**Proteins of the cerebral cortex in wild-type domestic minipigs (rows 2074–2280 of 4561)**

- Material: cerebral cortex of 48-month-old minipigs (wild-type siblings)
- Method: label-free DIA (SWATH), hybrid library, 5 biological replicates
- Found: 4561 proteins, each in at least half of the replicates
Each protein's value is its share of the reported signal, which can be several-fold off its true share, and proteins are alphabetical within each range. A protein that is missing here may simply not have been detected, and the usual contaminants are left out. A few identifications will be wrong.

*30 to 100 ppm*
gene,protein id,protein name
A0A287A4G3,A0A287A4G3,Uncharacterized protein
A0A287BRA2,A0A287BRA2,Zinc finger piccolo-type domain-containing protein
A0A5G2R4W1,A0A5G2R4W1,
A0A5G2R7F0,A0A5G2R7F0,Glutathione S-transferase
A0A8W4F6P2,A0A8W4F6P2,Ig-like domain-containing protein
A0A8W4FH84,A0A8W4FH84,Contactin associated protein like 2
A0A8W4FQG7,A0A8W4FQG7,
ABHD6,A0A287A2V4,Monoacylglycerol lipase ABHD6
ACSS3,A0A287B4R8,"Acyl-CoA synthetase short-chain family member 3, mitochondrial"
ACTR8,F1SH89,Choline dehydrogenase
ADPRS,F1SV59,ADP-ribosylhydrolase ARH3
AGAP1,A0A287B1S5,"Arf-GAP with GTPase, ANK repeat and PH domain-containing protein 1"
AGPAT3,B8XTR1,1-acyl-sn-glycerol-3-phosphate acyltransferase gamma isoform X1
AGRN,A0A286ZS39,Agrin
AK2,A0A4X1VTA1,"Adenylate kinase 2, mitochondrial"
APLP1,A0A287AVP9,Amyloid beta like protein 1
APLP2,A0A287A5V7,Amyloid beta precursor like protein 2
ARF4,A0A287A1M9,ADP-ribosylation factor
ARF6,Q007T5,ADP-ribosylation factor 6
ARHGAP5,I3LD06,Rho GTPase-activating protein 5
ARHGEF12,A0A287AV56,Rho guanine nucleotide exchange factor 12
ARPP19,Q712U6,cAMP-regulated phosphoprotein 19
ATAD1,A0A4X1V6Z6,Outer mitochondrial transmembrane helix translocase
BCR,A0A287AIC4,BCR activator of RhoGEF and GTPase
BOLA2B,A0A287BAB5,BolA-like protein 2
BTF3L4,A0A4X1WB15,Transcription factor BTF3
BUB3,A0A4X1SFI9,Mitotic checkpoint protein BUB3
CAB39L,A0A4X1SLB8,Calcium binding protein 39 like
CALCOCO1,I3LSQ0,Calcium-binding and coiled-coil domain-containing protein 1
CARMIL2,A0A5G2QZ12,"Capping protein, Arp2/3 and myosin-I linker protein 2"
CAST,F6PU32,Calpastatin
CAVIN1,A0A286ZZ97,Caveolae associated protein 1
CC2D1A,A0A287AAX8,Coiled-coil and C2 domain-containing protein 1A
CCDC136,F1SMN4,Coiled-coil domain containing 136
CLDN11,C3VMK7,Claudin
CLPP,A0A286ZRL1,ATP-dependent Clp protease proteolytic subunit
CLVS2,A0A4X1TN77,Clavesin-2
CNKSR2,F1SQN3,Connector enhancer of kinase suppressor of Ras 2
COPS7A,A0A5G2QKU4,COP9 signalosome subunit 7A
COX7A1,Q8SPJ9,"Cytochrome c oxidase subunit 7A1, mitochondrial"
CSK,A0A8W4FAC0,Tyrosine-protein kinase
CYB5A,P00172,Cytochrome b5
DDOST,A0A287AGM8,Dolichyl-diphosphooligosaccharide--protein glycosyltransferase 48 kDa subunit
DDR,Q767M4,Tyrosine-protein kinase receptor
DHRS7B,A0A287A1V9,Dehydrogenase/reductase SDR family member 7B
DIS3L2,A0A481B3I1,DIS3-like exonuclease 2
DMWD,A0A287ADE2,"DM1 locus, WD repeat containing"
DMXL1,A0A286ZTL2,Dmx like 1
DNAJB2,A0A286ZP17,DnaJ heat shock protein family (Hsp40) member B2
DNAJC7,A0A287B3M2,DnaJ homolog subfamily C member 7
DTD1,F1SBH1,D-aminoacyl-tRNA deacylase
EDF1,A0A287BNW6,Endothelial differentiation-related factor 1
EIF2B5,I3LEF1,Translation initiation factor eIF2B subunit epsilon
EIF2S2,A0A4X1T4S6,Eukaryotic translation initiation factor 2 subunit 2
EIF3D,A0A4X1U4W6,Eukaryotic translation initiation factor 3 subunit D
EIF3L,A0A5G2R7X3,Eukaryotic translation initiation factor 3 subunit L
ENAH,A0A287AF78,Protein enabled homolog
ENPP6,Q58D68,Glycerophosphocholine cholinephosphodiesterase ENPP6
EPS15,A0A5G2QFX7,Epidermal growth factor receptor pathway substrate 15
EXOC4,A0A5G2QVV2,Exocyst complex component Sec8
F1STC5,F1STC5,Ig-like domain-containing protein
FAF1,K9IVC9,FAS-associated factor 1
FAHD1,A0A287BCW7,"Oxaloacetate tautomerase FAHD1, mitochondrial"
FAM171A2,F1RQY9,Family with sequence similarity 171 member A2
FAM177A1,A0A287AWY8,Family with sequence similarity 177 member A1
FAU,P62863,Small ribosomal subunit protein eS30
FLII,A0A480HZP7,Protein flightless-1 homolog
FTO,B0JFC7,Alpha-ketoglutarate-dependent dioxygenase FTO
GABARAPL1,A0A4X1V4J7,GABA type A receptor associated protein like 1
GALT,F1S3U0,Galactose-1-phosphate uridylyltransferase
GCN1,A0A287B2G4,Stalled ribosome sensor GCN1
GLG1,I3LPL7,Golgi apparatus protein 1
GLTP,A0A8W4FPX3,Glycolipid transfer protein
GPM6B,K7GLP0,Glycoprotein M6B
GPR37L1,A0A286ZX16,G protein-coupled receptor 37 like 1
GRM5,I3LUI7,Metabotropic glutamate receptor 5
GSS,A0A286ZRS0,Glutathione synthetase
GUCY1A2,I3L9I5,Guanylate cyclase soluble subunit alpha-2
HBE1,P02101,Hemoglobin subunit epsilon
HCLS1,A0A5G2RI34,Hematopoietic lineage cell-specific protein
HNRNPF,F1RG16,Heterogeneous nuclear ribonucleoprotein F
HNRNPLL,A0A287B282,Heteroous nuclear ribonucleoprotein L like
HSPBP1,F1RMR6,Hsp70-binding protein 1
ISCU,I3LR64,Iron-sulfur cluster assembly enzyme ISCU
KATNAL1,F1RST8,Multifunctional fusion protein
KHDRBS1,A0A287AWZ0,"KH RNA binding domain containing, signal transduction associated 1"
KIAA1549L,A0A5G2QEX4,KIAA1549 like
KRAS,I3LCQ9,small monomeric GTPase
LGI3,A0A287BHH5,Leucine rich repeat LGI family member 3
LMNB1,F1RKM0,Lamin-B1
LOC100522401,A0A5G2QJ50,FAM21/CAPZIP domain-containing protein
LZIC,A0A287A837,Protein LZIC
MARCKSL1,A0A287B4N8,MARCKS-related protein
MESD,F1RIE0,LRP chaperone MESD
MICAL3,A0A287B5Y3,F-actin monooxygenase
MOBKL3,F2Z5T8,MOB-like protein phocein
MPP3,F1S1I8,MAGUK p55 subfamily member 3
MT-ND5,Q9TDR1,NADH-ubiquinone oxidoreductase chain 5
MT1E,P79431,Metallothionein-1E
MTFR1L,F1STT6,Mitochondrial fission regulator
MTX2,Q2L969,Metaxin-2
MYBBP1A,A0A286ZYY8,MYB binding protein 1a
MYO1D,A0A4X1TDZ9,Unconventional myosin-Id
NAA10,K7GKC7,N-terminal amino-acid N(alpha)-acetyltransferase NatA
NAMPT,Q52I78,Nicotinamide phosphoribosyltransferase
NCOA7,F1S2V5,Nuclear receptor coactivator 7
NDUFB2,A0A4X1V766,"NADH dehydrogenase [ubiquinone] 1 beta subcomplex subunit 2, mitochondrial"
NFS1,B6UV57,Cysteine desulfurase
NIPSNAP3B,A0A287AYP1,Nipsnap homolog 3B
NLGN3,A0A287A9R2,Neuroligin 3
NUDT14,Q865Y9,Uridine diphosphate glucose pyrophosphatase NUDT14
OGFR,A0A8W4FNH8,Opioid growth factor receptor
OLFM1,I3LLD2,Noelin isoform 4
OSBPL2,M3V843,Oxysterol-binding protein
OXSM,F1RS43,"3-oxoacyl-[acyl-carrier-protein] synthase, mitochondrial"
OXSR1,Q863I2,Serine/threonine-protein kinase OSR1
PABPC4,F1SV06,Polyadenylate-binding protein
PAPSS1,M3VH94,Bifunctional 3'-phosphoadenosine 5'-phosphosulfate synthase 1
PCSK1,A0A4X1VFF1,Neuroendocrine convertase 1
PDK1,F1S069,Protein-serine/threonine kinase
PFDN1,A0A287BED1,Prefoldin subunit 1
PIK3C3,F1SAI0,Phosphatidylinositol 3-kinase catalytic subunit type 3
PIP5K1A,A0A287A4F0,Phosphatidylinositol 4-phosphate 5-kinase type-1 alpha isoform X5
PLBD2,F1RKC7,Phospholipase B-like
PLCL2,A0A286ZLW9,Phosphoinositide phospholipase C
PLPPR4,F1S553,Phospholipid phosphatase-related protein type 4
PPCS,F1SF93,Phosphopantothenate--cysteine ligase
PSMB6,A0A5G2R4Y9,Proteasome 20S subunit beta 6
PSMD9,A0A286ZLP7,26S proteasome non-ATPase regulatory subunit 9
PSMF1,A0A8W4FHK5,Proteasome inhibitor PI31 subunit
PTPRA,A0A287AV68,Receptor-type tyrosine-protein phosphatase alpha
RABGAP1L,A0A287ATS4,Rab GTPase-activating protein 1-like
RABL6,A0A287A4C7,"RAB, member RAS onco family like 6"
RANBP2,I3LLK1,E3 SUMO-protein ligase RanBP2
RASGRF1,F1RKR6,Ras protein specific guanine nucleotide releasing factor 1
RBM14,A0A287B401,RNA-binding protein 14
RCN2,F1SJ93,Reticulocalbin-2
RDH13,A0A286ZWN9,NADP-retinol dehydrogenase
RDH14,F1SCT9,Retinol dehydrogenase 14
RETSAT,F1SVB2,"All-trans-retinol 13,14-reductase"
RIMOC1,A0A287A4F4,RAB7A interacting MON1-CCZ1 complex subunit 1
RPE,A0A286ZQY9,Ribulose-phosphate 3-epimerase
RPL10,Q29195,Large ribosomal subunit protein uL16
RPL18A,A0A287APR1,Large ribosomal subunit protein eL20
RPL21,P49666,Large ribosomal subunit protein eL21
RPL24,A0A4X1SH42,Large ribosomal subunit protein eL24
RPL32,Q6QAT0,Large ribosomal subunit protein eL32
RPL34,Q29223,Large ribosomal subunit protein eL34
RPS10,F1RZ28,Small ribosomal subunit protein eS10
RPS2,A0A5G2QQM9,Small ribosomal subunit protein uS5
RPS24,A0A4X1SJK8,40S ribosomal protein S24
RPS6KA1,A0A480NSC6,Ribosomal protein S6 kinase
S100A6,I3L7Z6,Protein S100
SARNP,A0A480SMR3,SAP domain-containing ribonucleoprotein
SAT2,Q7PCJ9,Thialysine N-epsilon-acetyltransferase
SCAMP5,F1SJ51,Secretory carrier-associated membrane protein
SCFD1,A0A480TQM2,Sec1 family domain-containing protein 1
SCRG1,A0A287ALI8,Stimulator of chondrosis 1
SDHAF2,A0A8W4FKT3,"Succinate dehydrogenase assembly factor 2, mitochondrial"
SDHC,D0VWV4,"Succinate dehydrogenase cytochrome b560 subunit, mitochondrial"
SDSL,A0A4X1TIZ3,L-serine deaminase
SF3B3,I3LSJ4,Splicing factor 3B subunit 3
SFXN5,A0A8D1UIZ1,Sideroflexin 5
SHANK2,A0A287BBM7,SH3 and multiple ankyrin repeat domains 2
SHROOM2,K7GQZ0,Shroom family member 2
SMAP2,B2DCZ7,Small ArfGAP2
SMARCC2,I3LRY4,"SWI/SNF related, matrix associated, actin dependent regulator of chromatin subfamily c member 2"
SNPH,A0A5K1U6F7,Syntaphilin
SNRPD3,F2Z4Y0,Small nuclear ribonucleoprotein Sm D3
SNTB2,I3LDU9,Beta-2-syntrophin
SORT1,A0A480IRZ7,Sortilin
SPARCL1,A0A286ZR80,SPARC
SPG7,I3LM75,Mitochondrial inner membrane m-AAA protease component paraplegin
SRC,K7GPR7,Tyrosine-protein kinase
SRRM2,A0A287ADD0,Serine/arginine repetitive matrix 2
SRSF6,Q06AA0,SFRS6
SSBP1,A0A287A6V6,Single-stranded DNA-binding protein
STXBP6,A0A8D1P5U8,Syntaxin-binding protein 6
SURF1,A0A287B4H7,SURF1-like protein
SWAP70,A0A5G2QVQ9,Switch-associated protein 70
TAB1,F1SNY4,TGF-beta-activated kinase 1 and MAP3K7-binding protein 1
THRAP3,A0A4X1VYM7,Thyroid hormone receptor-associated protein 3
THSD7A,I3L9K6,Thrombospondin type-1 domain-containing protein 7A
TIGAR,F1SKZ0,"Fructose-2,6-bisphosphatase TIGAR"
TMED10,A0A286ZV95,Transmembrane emp24 domain-containing protein 10
TMED9,F1S3E0,Transmembrane emp24 domain-containing protein 9
TMX4,A0A5G2QHB4,Thioredoxin related transmembrane protein 4
TOMM22,F1SLC2,Mitochondrial import receptor subunit TOM22 homolog
TOMM40,D0V557,Mitochondrial translocase of outer membrane protein
TPD52L2,A0A287B1X5,TPD52 like 2
TRAPPC6B,A0A4X1SV82,Trafficking protein particle complex subunit 6B
TTR,P50390,Transthyretin
TTYH1,A0A5K1UQJ5,Protein tweety homolog
TWF1,F1SGZ8,Twinfilin-1
TXN2,A0A5G2QPU1,"Thioredoxin, mitochondrial"
UBA2,A0A287B2C5,SUMO-activating enzyme subunit 2
UBE4B,A0A8W4FGZ0,Ubiquitin conjugation factor E4
UBQLN2,A0A286ZWA5,Ubiquilin 2
UCHL5,Q06AT3,Ubiquitin carboxyl-terminal hydrolase isozyme L5
USP46,A0A287B0Z4,Ubiquitin carboxyl-terminal hydrolase 46
VPS25,A0A287AAM6,Vacuolar protein-sorting-associated protein 25
VPS35L,I3L667,VPS35 endosomal protein-sorting factor-like
VPS36,A0A287BK32,Vacuolar protein-sorting-associated protein 36
VPS50,A0A5G2QKW5,VPS50 subunit of EARP/GARPII complex
WASF2,A0A5K1VSC0,Wiskott-Aldrich syndrome protein family member
WNK2,A0A286ZWV5,non-specific serine/threonine protein kinase
YARS2,A0A287AX38,Tyrosine--tRNA ligase